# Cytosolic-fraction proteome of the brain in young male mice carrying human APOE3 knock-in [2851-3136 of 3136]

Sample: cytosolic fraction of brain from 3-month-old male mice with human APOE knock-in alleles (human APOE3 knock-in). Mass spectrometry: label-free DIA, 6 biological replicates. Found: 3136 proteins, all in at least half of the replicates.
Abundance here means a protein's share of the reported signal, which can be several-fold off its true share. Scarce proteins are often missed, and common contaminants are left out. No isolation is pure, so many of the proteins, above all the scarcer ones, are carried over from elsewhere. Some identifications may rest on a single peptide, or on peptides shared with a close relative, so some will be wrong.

gene	description	amount (ppm)	known_location
Pip5k1a	Phosphatidylinositol 4-phosphate 5-kinase type-1 alpha	9.8	cell membrane and cytoplasm
Ckap4	Cytoskeleton-associated protein 4	9.7	endoplasmic reticulum and cell membrane
Sf3b5	Splicing factor 3B subunit 5	9.7	nucleus
Ybx3	Y-box-binding protein 3	9.7	cytoplasm and nucleus
Bcr	Breakpoint cluster region protein	9.6	postsynaptic density and cell projection
Chd4	Chromodomain-helicase-DNA-binding protein 4	9.5	nucleus and cytoplasm
Xpo4	Exportin-4	9.5	cytoplasm and nucleus
Dph7	Diphthine methyltransferase	9.5	
Luc7l2	Putative RNA-binding protein Luc7-like 2	9.5	nucleus and nucleoplasm
Cyp2a5	Cytochrome P450 2A5	9.5	endoplasmic reticulum and microsome membrane
Mindy3	Ubiquitin carboxyl-terminal hydrolase MINDY-3	9.5	nucleus
Flot1	Flotillin-1	9.4	cell membrane and endosome
Adgrl3	Adhesion G protein-coupled receptor L3	9.4	cell membrane and postsynaptic cell membrane
Gbf1	Golgi-specific brefeldin A-resistance guanine nucleotide exchange factor 1	9.4	Golgi and endoplasmic reticulum
Nasp	Nuclear autoantigenic sperm protein	9.4	cytoplasm and nucleus
Syt7	Synaptotagmin-7	9.3	cell membrane and presynaptic cell membrane
Shoc2	Leucine-rich repeat protein SHOC-2	9.3	cytoplasm and nucleus
Gcsh	Glycine cleavage system H protein, mitochondrial	9.3	mitochondrion
Washc5	WASH complex subunit 5	9.2	cytoplasm and cytosol
Khdrbs1	KH domain-containing, RNA-binding, signal transduction-associated protein 1	9.2	nucleus and cytoplasm
Commd4	COMM domain-containing protein 4	9.2	cytoplasm and nucleus
Rpa3	Replication protein A 14 kDa subunit	9.2	nucleus
Tax1bp3	Tax1-binding protein 3	9.2	cytoplasm and nucleus
Tab1	TGF-beta-activated kinase 1 and MAP3K7-binding protein 1	9.1	cytoplasm and cytosol
Tsc1	Hamartin	9.1	lysosome and cytoplasm
Ssu72	RNA polymerase II subunit A C-terminal domain phosphatase SSU72	9.1	nucleus and cytoplasm
Naa11	N-alpha-acetyltransferase 11	9.1	cytoplasm and nucleus
Cracd	Capping protein-inhibiting regulator of actin dynamics	9	cytoplasm and cytosol
Mtdh	Protein LYRIC	9	endoplasmic reticulum and nucleus
Dctn5	Dynactin subunit 5	8.9	cytoplasm and cytoskeleton
Tbc1d5	TBC1 domain family member 5	8.8	endosome membrane and cytoplasmic vesicle
Trappc10	Trafficking protein particle complex subunit 10	8.8	Golgi
Wfs1	Wolframin	8.8	endoplasmic reticulum and cytoplasmic vesicle
Mocs2	Molybdopterin synthase catalytic subunit	8.7	cytoplasm and cytosol
Sf3a2	Splicing factor 3A subunit 2	8.7	nucleus
Purg	Purine-rich element-binding protein gamma	8.7	nucleus
Cdc37l1	Hsp90 co-chaperone Cdc37-like 1	8.7	cytoplasm
Kif1b	Kinesin-like protein KIF1B	8.7	cytoplasm and cytoskeleton
Noct	Nocturnin	8.6	cytoplasm and nucleus
Mcat	Malonyl-CoA-acyl carrier protein transacylase, mitochondrial	8.6	mitochondrion
Sp4	Transcription factor Sp4	8.5	nucleus
Fam177a1	Protein FAM177A1	8.5	
Wwc1	Protein KIBRA	8.5	cytoplasm and perinuclear region
Tmed2	Transmembrane emp24 domain-containing protein 2	8.5	cytoplasmic vesicle membrane and cytoplasmic vesicle
Cryzl2	Quinone oxidoreductase-like protein 2	8.5	
Cdkl5	Cyclin-dependent kinase-like 5	8.4	nucleus and cytoplasm
Fhip1b	FHF complex subunit HOOK-interacting protein 1B	8.4	
Srprb	Signal recognition particle receptor subunit beta	8.4	endoplasmic reticulum
Ctnnd2	Catenin delta-2	8.4	nucleus and cell junction
Rab9b	Ras-related protein Rab-9B	8.3	cell membrane and cytoplasmic vesicle
Rpgr	X-linked retinitis pigmentosa GTPase regulator	8.3	Golgi and cytoplasm
Krt18	Keratin, type I cytoskeletal 18	8.3	nucleus and cytoplasm
Celf4	CUGBP Elav-like family member 4	8.3	nucleus and cytoplasm
Vcpkmt	Protein N-lysine methyltransferase METTL21D	8.2	cytoplasm
Stx17	Syntaxin-17	8.2	endoplasmic reticulum and smooth endoplasmic reticulum membrane
Dab2	Disabled homolog 2	8.2	cytoplasmic vesicle and clathrin-coated vesicle membrane
Sirt3	NAD-dependent protein deacetylase sirtuin-3	8.2	mitochondrion and cytoplasm
Aplp2	Amyloid beta precursor like protein 2	8.2	cell membrane and nucleus
Mb21d2	Nucleotidyltransferase MB21D2	8.2	
Sorbs1	Sorbin and SH3 domain-containing protein 1	8.1	cell junction and adherens junction
Srp14	Signal recognition particle 14 kDa protein	8.1	cytoplasm
Dgke	Diacylglycerol kinase epsilon	8.1	membrane and cytoplasm
Shank1	SH3 and multiple ankyrin repeat domains protein 1	8.1	cytoplasm and synapse
Sec23b	Protein transport protein Sec23B	8	cytoplasmic vesicle and copii-coated vesicle membrane
Nsun2	RNA cytosine C(5)-methyltransferase NSUN2	8	nucleus and nucleolus
Dync2i2	Cytoplasmic dynein 2 intermediate chain 2	8	cytoplasm and cytoskeleton
Pycard	Apoptosis-associated speck-like protein containing a CARD	7.9	cytoplasm and inflammasome
Anapc4	Anaphase-promoting complex subunit 4	7.9	nucleus
Retreg3	Reticulophagy regulator 3	7.9	endoplasmic reticulum
Scn2a	Sodium channel protein type 2 subunit alpha	7.9	cell membrane
Ddhd1	Phospholipase DDHD1	7.9	cytoplasm
Rragb	Ras-related GTP-binding protein B	7.9	cytoplasm and lysosome
Ralbp1	RalA-binding protein 1	7.9	cell membrane and cytoplasm
Stxbp5l	Syntaxin-binding protein 5-like	7.8	cytoplasm and cell membrane
Ctsz	Cathepsin Z	7.8	lysosome
Chga	Chromogranin-A	7.8	cytoplasmic vesicle and secretory vesicle
Ndufa8	NADH dehydrogenase [ubiquinone] 1 alpha subcomplex subunit 8	7.8	mitochondrion
Eif1a	Eukaryotic translation initiation factor 1A	7.7	cytoplasm
Mpp3	MAGUK p55 subfamily member 3	7.7	apical cell membrane and cell membrane
Phactr4	Phosphatase and actin regulator 4	7.6	cytoplasm and cell projection
Maob	Amine oxidase [flavin-containing] B	7.6	mitochondrion
Ngb	Neuroglobin	7.6	cytoplasm and cytosol
Ctdp1	RNA polymerase II subunit A C-terminal domain phosphatase	7.5	nucleus and cytoplasm
Sf3b1	Splicing factor 3B subunit 1	7.5	nucleus
Rcan2	Calcipressin-2	7.5	
Vars2	Valine--tRNA ligase, mitochondrial	7.4	mitochondrion
Smarca2	SWI/SNF-related matrix-associated actin-dependent regulator of chromatin subfamily A member 2	7.4	nucleus
Casp3	Caspase-3	7.4	cytoplasm
Snrpa	U1 small nuclear ribonucleoprotein A	7.4	nucleus
Bpgm	Bisphosphoglycerate mutase	7.3	
Scyl1	N-terminal kinase-like protein	7.3	cytoplasm and cytoskeleton
Sparc	SPARC	7.3	secreted and extracellular space
Sdc3	Syndecan-3	7.3	cell membrane
Nubp1	Cytosolic Fe-S cluster assembly factor NUBP1	7.3	cytoplasm and nucleus
Mef2a	Myocyte-specific enhancer factor 2A	7.3	nucleus
Fdx1	Adrenodoxin, mitochondrial	7.2	mitochondrion
Phactr3	Phosphatase and actin regulator 3	7.1	nucleus
Mtres1	Mitochondrial transcription rescue factor 1	7.1	mitochondrion
Spata2l	Spermatogenesis-associated protein 2-like protein	7.1	
Ptprn	Receptor-type tyrosine-protein phosphatase-like N	7.1	membrane and cytoplasmic vesicle
Ctif	CBP80/20-dependent translation initiation factor	7.1	cytoplasm and perinuclear region
Lmbrd2	G-protein coupled receptor-associated protein LMBRD2	7.1	cell membrane
Nup85	Nuclear pore complex protein Nup85	7.1	nucleus and nuclear pore complex
Fkbp15	FK506-binding protein 15	7	cytoplasm and cell projection
Cpt1c	Palmitoyl thioesterase CPT1C	7	synapse and cell projection
Syt12	Synaptotagmin-12	7	cytoplasmic vesicle and secretory vesicle
Arfgap3	ADP-ribosylation factor GTPase-activating protein 3	7	cytoplasm and Golgi
Numb	Protein numb homolog	7	cell membrane and endosome membrane
Mef2d	Myocyte-specific enhancer factor 2D	6.9	nucleus
Sgpl1	Sphingosine-1-phosphate lyase 1	6.9	endoplasmic reticulum
Gabra1	Gamma-aminobutyric acid receptor subunit alpha-1	6.9	postsynaptic cell membrane and cell membrane
Ciao2b	Cytosolic iron-sulfur assembly component 2B	6.8	nucleus and cytoplasm
Mrpl12	Large ribosomal subunit protein bL12m	6.8	mitochondrion
Glg1	Golgi apparatus protein 1	6.8	cell membrane and Golgi
Arrb2	Beta-arrestin-2	6.7	cytoplasm and nucleus
Rpl37a	Large ribosomal subunit protein eL43	6.7	cytoplasm
Ttc5	Tetratricopeptide repeat protein 5	6.7	nucleus and cytoplasm
Ypel5	Protein yippee-like 5	6.7	nucleus and cytoplasm
Ubxn2b	UBX domain-containing protein 2B	6.6	nucleus and cytoplasm
Gspt2	Eukaryotic peptide chain release factor GTP-binding subunit ERF3B	6.6	cytoplasm
Rpap1	RNA polymerase II-associated protein 1	6.5	nucleus
Armh3	Armadillo-like helical domain-containing protein 3	6.5	Golgi and cytoplasm
Ubr3	E3 ubiquitin-protein ligase UBR3	6.4	membrane
Pcsk2	Neuroendocrine convertase 2	6.4	cytoplasmic vesicle and secretory vesicle
Mvb12b	Multivesicular body subunit 12B	6.4	endosome and late endosome membrane
Dst	Dystonin	6.4	cytoplasm and cytoskeleton
Ints3	Integrator complex subunit 3	6.4	nucleus and cytoplasm
Dcaf11	DDB1- and CUL4-associated factor 11	6.3	
S100a11	Protein S100-A11	6.3	cytoplasm and nucleus
Agtpbp1	Cytosolic carboxypeptidase 1	6.3	cytoplasm and cytosol
Crybb1	Beta-crystallin B1	6.2	
Map4k3	Mitogen-activated protein kinase kinase kinase kinase 3	6.2	
Ubap2	Ubiquitin-associated protein 2	6.2	nucleus and chromosome
Lmod3	Leiomodin-3	6.2	cytoplasm and myofibril
Znfx1	NFX1-type zinc finger-containing protein 1	6.2	mitochondrion and cytoplasm
Ablim1	Actin-binding LIM protein 1	6.2	cytoplasm and cytoskeleton
Dock4	Dedicator of cytokinesis protein 4	6.1	cell membrane and cytoplasm
Mtrex	Exosome RNA helicase MTR4	6.1	nucleus and nucleoplasm
Gosr2	Golgi SNAP receptor complex member 2	6.1	Golgi and endoplasmic reticulum
Glcci1	Glucocorticoid-induced transcript 1 protein	6.1	
Ubqln3	Ubiquilin-3	6	
Mecp2	Methyl-CpG-binding protein 2	6	nucleus
Crppa	D-ribitol-5-phosphate cytidylyltransferase	6	cytoplasm and cytosol
Cdc16	Cell division cycle protein 16 homolog	6	
Rbm39	RNA-binding protein 39	5.8	nucleus
Bid	BH3-interacting domain death agonist	5.8	cytoplasm and mitochondrion
Jup	Junction plakoglobin	5.7	cell junction and adherens junction
Rad51ap1	RAD51-associated protein 1	5.7	chromosome and nucleus
Aga	N(4)-(beta-N-acetylglucosaminyl)-L-asparaginase	5.6	lysosome
Map9	Microtubule-associated protein 9	5.6	cytoplasm and cytoskeleton
Siae	Sialate O-acetylesterase	5.5	lysosome and cytoplasm
Bloc1s3	Biogenesis of lysosome-related organelles complex 1 subunit 3	5.5	cytoplasm
Q9CWU4	UPF0690 protein C1orf52 homolog	5.5	
Vti1b	Vesicle transport through interaction with t-SNAREs homolog 1B	5.4	early endosome membrane and late endosome membrane
Gatb	Glutamyl-tRNA(Gln) amidotransferase subunit B, mitochondrial	5.4	mitochondrion
Chtop	Chromatin target of PRMT1 protein	5.4	nucleus and nucleolus
Gas7	Growth arrest-specific protein 7	5.4	cytoplasm
Kiaa1671	Uncharacterized protein KIAA1671	5.3	
Pik3cb	Phosphatidylinositol 4,5-bisphosphate 3-kinase catalytic subunit beta isoform	5.3	cytoplasm and nucleus
Inmt	Indolethylamine N-methyltransferase	5.3	cytoplasm
Commd1	COMM domain-containing protein 1	5.3	nucleus and cytoplasm
Ptma	Prothymosin alpha	5.3	nucleus
Ikbkb	Inhibitor of nuclear factor kappa-B kinase subunit beta	5.3	cytoplasm and nucleus
Rnf170	E3 ubiquitin-protein ligase RNF170	5.2	endoplasmic reticulum
Clgn	Calmegin	5.2	endoplasmic reticulum
Vamp3	Vesicle-associated membrane protein 3	5.2	early endosome membrane and recycling endosome membrane
Wdr45b	WD repeat domain phosphoinositide-interacting protein 3	5.2	preautophagosomal structure and lysosome
Smg8	Nonsense-mediated mRNA decay factor SMG8	5.2	
Coro6	Coronin-6	5.1	
Rmdn3	Regulator of microtubule dynamics protein 3	5.1	mitochondrion and cytoplasm
Cbfb	Core-binding factor subunit beta	5.1	nucleus
Polr2b	DNA-directed RNA polymerase II subunit RPB2	5.1	nucleus
Srpk1	SRSF protein kinase 1	5.1	cytoplasm and nucleus
Atl3	Atlastin-3	5	endoplasmic reticulum
Pum1	Pumilio homolog 1	4.9	cytoplasm and p-body
Pi4kb	Phosphatidylinositol 4-kinase beta	4.9	endomembrane system and mitochondrion
Vps37a	Vacuolar protein sorting-associated protein 37A	4.9	late endosome membrane and nucleus
Frmd4a	FERM domain-containing protein 4A	4.9	cytoplasm and cytoskeleton
Mtss1	Protein MTSS 1	4.9	cytoplasm and cytoskeleton
Preb	Guanine nucleotide-exchange factor SEC12	4.9	endoplasmic reticulum and nucleus
Cwc27	Spliceosome-associated protein CWC27 homolog	4.8	nucleus
Emsy	BRCA2-interacting transcriptional repressor EMSY	4.8	nucleus
Smpdl3a	Cyclic GMP-AMP phosphodiesterase SMPDL3A	4.8	secreted
Rps29	Small ribosomal subunit protein uS14	4.8	cytoplasm and cytosol
Zranb2	Zinc finger Ran-binding domain-containing protein 2	4.8	nucleus
Arhgap27	Rho GTPase-activating protein 27	4.7	cytoplasm and membrane
Crabp1	Cellular retinoic acid-binding protein 1	4.7	cytoplasm
Safb	Scaffold attachment factor B1	4.7	nucleus
Hdgfl2	Hepatoma-derived growth factor-related protein 2	4.7	cytoplasm and nucleus
Dhx29	ATP-dependent RNA helicase DHX29	4.7	cytoplasm
Pakap	PALM2-AKAP2 fusion protein	4.7	apical cell membrane
Maea	E3 ubiquitin-protein transferase MAEA	4.6	cytoplasm and nucleus
Gabpa	GA-binding protein alpha chain	4.6	nucleus
Dnph1	5-hydroxymethyl-dUMP N-hydrolase	4.6	cytoplasm and nucleus
Coq5	2-methoxy-6-polyprenyl-1,4-benzoquinol methylase, mitochondrial	4.6	mitochondrion
Rer1	Protein RER1	4.5	Golgi
Smarcd1	SWI/SNF-related matrix-associated actin-dependent regulator of chromatin subfamily D member 1	4.4	nucleus
Tubgcp3	Gamma-tubulin complex component 3	4.4	cytoplasm and cytoskeleton
Slc9a6	Sodium/hydrogen exchanger 6	4.4	endosome membrane and recycling endosome membrane
Arhgef10	Rho guanine nucleotide exchange factor 10	4.4	
Cert1	Ceramide transfer protein	4.3	cytoplasm and Golgi
Irf2bp1	Interferon regulatory factor 2-binding protein 1	4.2	nucleus
Smu1	WD40 repeat-containing protein SMU1	4.2	cytoplasm and nucleus
Ag2	Uncharacterized protein C11orf96 homolog	4.2	cytoplasm
Rbm26	RNA-binding protein 26	4.2	
Snw1	SNW domain-containing protein 1	4.2	nucleus
Trmt61a	tRNA (adenine(58)-N(1))-methyltransferase catalytic subunit TRMT61A	4.2	nucleus
Wdr41	WD repeat-containing protein 41	4.2	cytoplasm
Mrps23	Small ribosomal subunit protein mS23	4.2	mitochondrion
Snx18	Sorting nexin-18	4.1	endomembrane system and endosome membrane
Ppp1r3e	Protein phosphatase 1 regulatory subunit 3E	4.1	
Ehd2	EH domain-containing protein 2	4	cell membrane and membrane
Stn1	CST complex subunit STN1	4	nucleus and chromosome
Krt20	Keratin, type I cytoskeletal 20	4	
Szrd1	SUZ RNA-binding domain-containing	4	
Cplx3	Complexin-3	4	synapse and cell membrane
Cyp2d11	Cytochrome P450 2D11	4	endoplasmic reticulum and microsome membrane
Pcid2	PCI domain-containing protein 2	3.9	cytoplasm and nucleus
Grcc10	Protein C10	3.8	cytoplasm
Tbca	Tubulin-specific chaperone A	3.8	cytoplasm and cytoskeleton
Fbxo44	F-box only protein 44	3.8	
Usp25	Ubiquitin carboxyl-terminal hydrolase 25	3.7	cytoplasm and nucleus
Cpsf7	Cleavage and polyadenylation specificity factor subunit 7	3.6	nucleus and cytoplasm
Nolc1	Nucleolar and coiled-body phosphoprotein 1	3.5	nucleus and nucleolus
Nelfe	Negative elongation factor E	3.5	nucleus and chromosome
Ndufaf2	NADH dehydrogenase [ubiquinone] 1 alpha subcomplex assembly factor 2	3.5	mitochondrion
Xkr4	XK-related protein 4	3.4	cell membrane
Pin4	Peptidyl-prolyl cis-trans isomerase NIMA-interacting 4	3.3	nucleus and nucleolus
Rsl1d1	Ribosomal L1 domain-containing protein 1	3.3	nucleus and nucleolus
Pank1	Pantothenate kinase 1	3.3	nucleus and nucleolus
Ssh1	Protein phosphatase Slingshot homolog 1	3.2	cytoplasm and cytoskeleton
Srp68	Signal recognition particle subunit SRP68	3.2	cytoplasm and nucleus
Phyhd1	Phytanoyl-CoA dioxygenase domain-containing protein 1	3.2	
Crebbp	Histone lysine acetyltransferase CREBBP	3.1	cytoplasm and nucleus
Kcnab1	Voltage-gated potassium channel subunit beta-1	3.1	cytoplasm and membrane
Tbc1d17	TBC1 domain family member 17	3.1	cytoplasmic vesicle and autophagosome
Fnbp1l	Formin-binding protein 1-like	3	cytoplasm and cytoskeleton
Gprasp2	G-protein coupled receptor-associated sorting protein 2	3	
Dpy30	Protein dpy-30 homolog	3	nucleus and Golgi
Bbs1	BBSome complex member BBS1	2.9	cell projection and cilium membrane
Arid1a	AT-rich interactive domain-containing protein 1A	2.8	nucleus
Mid1ip1	Mid1-interacting protein 1	2.8	nucleus and cytoplasm
Cmtm5	CKLF-like MARVEL transmembrane domain-containing protein 5	2.8	membrane
Tmem245	Transmembrane protein 245	2.7	membrane
Pagr1a	PAXIP1-associated glutamate-rich protein 1A	2.7	nucleus
Nufip2	FMR1-interacting protein NUFIP2	2.6	nucleus and cytoplasm
Strip2	Striatin-interacting proteins 2	2.5	cytoplasm
Rprd1a	Regulation of nuclear pre-mRNA domain-containing protein 1A	2.5	nucleus
Ferry3	FERRY endosomal RAB5 effector complex subunit 3	2.5	cytoplasm and early endosome
Sdcbp	Syntenin-1	2.5	cell junction and focal adhesion
Plpp6	Polyisoprenoid diphosphate/phosphate phosphohydrolase PLPP6	2.5	endoplasmic reticulum and nucleus
Trim33	E3 ubiquitin-protein ligase TRIM33	2.4	nucleus
Ubr5	E3 ubiquitin-protein ligase UBR5	2.4	nucleus and cytoplasm
Cog2	Conserved oligomeric Golgi complex subunit 2	2.4	Golgi
Slc1a4	Neutral amino acid transporter A	2.2	membrane and melanosome
Tbc1d8b	TBC1 domain family member 8B	2.2	cytoplasm and cytosol
Icmt	Protein-S-isoprenylcysteine O-methyltransferase	2.1	endoplasmic reticulum
Wnk3	Serine/threonine-protein kinase WNK3	2.1	cytoplasm
Bcl7a	B-cell CLL/lymphoma 7 protein family member A	2.1	
Fbxo33	F-box only protein 33	2.1	
Rpl29	Large ribosomal subunit protein eL29	2.1	cytoplasm
Mplkip	M-phase-specific PLK1-interacting protein	2.1	nucleus and cytoplasm
Fchsd2	F-BAR and double SH3 domains protein 2	2	cytoplasm and cell junction
Supt6h	Transcription elongation factor SPT6	1.9	nucleus
Setd1a	Histone-lysine N-methyltransferase SETD1A	1.8	nucleus and chromosome
R3hcc1	R3H and coiled-coil domain-containing protein 1	1.7	
Unc119	Protein unc-119 homolog A	1.7	cytoplasm and cytoskeleton
Klhdc9	Kelch domain-containing protein 9	1.6	
Snrnp200	U5 small nuclear ribonucleoprotein 200 kDa helicase	1.6	nucleus
Adar	Double-stranded RNA-specific adenosine deaminase	1.5	cytoplasm and nucleus
Stx4	Syntaxin-4	1.5	cell membrane and cell projection
Tnfaip8	Tumor necrosis factor alpha-induced protein 8	1.5	cytoplasm
Nipa1	Magnesium transporter NIPA1	1.5	cell membrane and early endosome
Cacul1	CDK2-associated and cullin domain-containing protein 1	1.3	
Ogfrl1	Opioid growth factor receptor-like protein 1	1.3	
Upf2	Regulator of nonsense transcripts 2	1.3	cytoplasm and perinuclear region
Sypl1	Synaptophysin-like protein 1	1.2	cytoplasmic vesicle membrane and melanosome
Fam114a1	Protein Noxp20	1.2	cytoplasm
Gskip	GSK3B-interacting protein	1.2	cytoplasm and nucleus
Foxo3	Forkhead box protein O3	1.1	cytoplasm and cytosol
Dnmt1	DNA (cytosine-5)-methyltransferase 1	1	nucleus and cytoplasm
Ube2e3	Ubiquitin-conjugating enzyme E2 E3	0.83	nucleus and cytoplasm
Chgb	Secretogranin-1	0.78	secreted
Mrpl44	Large ribosomal subunit protein mL44	0.77	mitochondrion
Fen1	Flap endonuclease 1	0.69	nucleus and nucleolus
Marcksl1	MARCKS-related protein	0.48	cytoplasm and cytoskeleton